**Trypanosoma cruzi TCDM_04844 H(+)-exporting diphosphatase**

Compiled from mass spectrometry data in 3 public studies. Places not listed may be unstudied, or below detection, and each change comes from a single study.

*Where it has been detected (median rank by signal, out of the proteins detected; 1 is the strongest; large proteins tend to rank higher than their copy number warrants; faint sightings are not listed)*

cultured cells; rank 210 of 3200 (3 studies, 110 to 740)
cultured cells (Trypanosoma cruzi with Rattus norvegicus); rank 230 of 3100 (1 study)

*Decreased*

cell-derived trypomastigotes vs epimastigotes [Trypanosoma cruzi Sylvio X10 cell culture-derived trypomastigotes from infected H9-C2 cardiomyocyte cultures vs Trypanosoma cruzi Sylvio X10 epimastigotes from axenic culture]: 2.8x (n=4)